SAOUHSC_01490 DNA-binding protein HU, putative, Staphylococcus aureus

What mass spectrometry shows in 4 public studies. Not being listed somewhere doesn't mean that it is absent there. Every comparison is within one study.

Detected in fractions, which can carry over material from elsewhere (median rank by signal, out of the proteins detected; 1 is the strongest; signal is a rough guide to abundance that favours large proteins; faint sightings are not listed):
* cultured cells, cell surface [rank 59 of 750 (1 study)]

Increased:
* sorafenib (1.5 µM) vs DMSO, in surface proteins shaved from Staphylococcus aureus NCTC 8325 cells: 2.2x (n=4)

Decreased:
* monensin-resistant mutant 1 vs susceptible parent strain, in Staphylococcus aureus USA300 JE2 strains grown in Mueller-Hinton broth: 1.3x (n=2)
* monensin-resistant mutant 2 vs susceptible parent strain, in Staphylococcus aureus USA300 JE2 strains grown in Mueller-Hinton broth: 1.6x (n=2)
* monensin-resistant mutant 3 vs susceptible parent strain, in Staphylococcus aureus USA300 JE2 strains grown in Mueller-Hinton broth: 1.6x (n=2)
* monensin-resistant mutant 4 vs susceptible parent strain, in Staphylococcus aureus USA300 JE2 strains grown in Mueller-Hinton broth: 1.6x (n=2)
* 3.13 µM I16 vs DMSO, stationary phase, in Staphylococcus aureus NCTC 8325 cultures in stationary growth phase: 1.8x (n=3)

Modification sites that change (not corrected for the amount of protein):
* T4 phosphorylation (Q2FYG2): stp deletion vs wild type, in Staphylococcus aureus cultures exposed to acidic DMEM: 1.9x lower (n=4)
* T4 phosphorylation (Q2FYG2): pknB deletion vs wild type, in Staphylococcus aureus cultures exposed to acidic DMEM: 5x lower (n=4)